== Spindle pole body-associated protein VIK1 (VIK1), Saccharomyces cerevisiae ==

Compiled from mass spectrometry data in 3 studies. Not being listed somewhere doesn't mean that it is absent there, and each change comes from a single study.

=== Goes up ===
- Zeocin vs untreated, in wild-type cells [chromatin fraction of alpha-factor G1-arrested Saccharomyces cerevisiae cells]: 1.6× (n=3)
- nocodazole mitotic arrest (90 min) vs early S-phase (30 min) after release from G1 [W303 Saccharomyces cerevisiae cells synchronized in G1 with alpha factor and released]: 2.2× (n=3)

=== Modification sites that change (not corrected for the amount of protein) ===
- S70 phosphorylation (Q12045): nitrogen starvation vs exponential growth, wild type [Saccharomyces cerevisiae wild-type cells grown in synthetic dextrose complete medium]: 2.2× lower (n=6)